**SNRPD1 (Small nuclear ribonucleoprotein Sm D1), Equus caballus**

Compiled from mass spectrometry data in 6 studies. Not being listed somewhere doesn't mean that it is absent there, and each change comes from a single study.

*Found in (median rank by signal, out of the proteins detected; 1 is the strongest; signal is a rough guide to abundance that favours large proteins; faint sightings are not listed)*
- endometrium  #560 of 2000 (1 study)
- articular cartilage  #1200 of 3000 (1 study)
- right ventricle  #1600 of 4600 (1 study)
- right atrium  #1500 of 3900 (2 studies, 1400 to 1600)
- superficial digital flexor tendon  #1700 of 4600 (1 study)
- left ventricle  #1600 of 3600 (2 studies, 1500 to 1700)
- left atrium  #1500 of 3100 (3 studies, 1300 to 1800)
- common digital extensor tendon  #1900 of 3800 (1 study)
- deep digital flexor tendon  #2600 of 3900 (1 study)